Title: ZEAMMB73_Zm00001d048021 Allene oxide synthase1 in Zea mays

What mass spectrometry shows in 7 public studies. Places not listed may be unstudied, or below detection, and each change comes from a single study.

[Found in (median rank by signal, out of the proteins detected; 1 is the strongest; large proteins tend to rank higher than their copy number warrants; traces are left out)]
* root (Zea mays with Herbaspirillum seropedicae) | #76 of 1000 (1 study)
* root | #260 of 1600 (2 studies, 100 to 430)
* callus | #400 of 1400 (1 study)
* leaf | #940 of 1700 (1 study)

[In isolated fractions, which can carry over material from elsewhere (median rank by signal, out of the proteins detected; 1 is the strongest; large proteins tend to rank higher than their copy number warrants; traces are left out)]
* root apoplast, apoplastic fluid | #260 of 1200 (1 study)
* leaf, depleted of abundant proteins | #560 of 2100 (1 study)

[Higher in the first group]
* callus induced in culture from immature zygotic embryos of maize Tuxpeño VS-535 vs immature zygotic embryos of maize Tuxpeño VS-535 | callus induced from immature embryo (one month) vs immature embryo | quantified only in Callus from immature (n=3)
* RuBisCO-depleted leaf extracts of maize inbred B73 | drought (10 days) vs well-watered, in inbred B73 | 3× (n=3)

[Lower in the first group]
* leaves of drought-sensitive popcorn inbred line L61 (Zea mays var. everta) | water stress vs well-watered | 4.5× (n=3)